CHLRE_03g180800v5 (Histone deacetylase interacting domain-containing protein), Chlamydomonas reinhardtii

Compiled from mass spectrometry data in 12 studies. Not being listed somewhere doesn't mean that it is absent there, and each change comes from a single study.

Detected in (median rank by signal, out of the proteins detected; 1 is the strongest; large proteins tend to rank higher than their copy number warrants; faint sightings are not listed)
- cultured cells; #870 of 2600 (11 studies, middle half 740 to 1500)

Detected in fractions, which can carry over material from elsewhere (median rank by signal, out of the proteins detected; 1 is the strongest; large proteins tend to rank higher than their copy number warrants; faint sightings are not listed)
- cultured cells, membranes; #490 of 1800 (1 study)

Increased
- Chlamydomonas reinhardtii CC-4349 cells grown photoautotrophically | very low CO2 (24 h) vs high CO2, in wild type | 1.9x (n=6)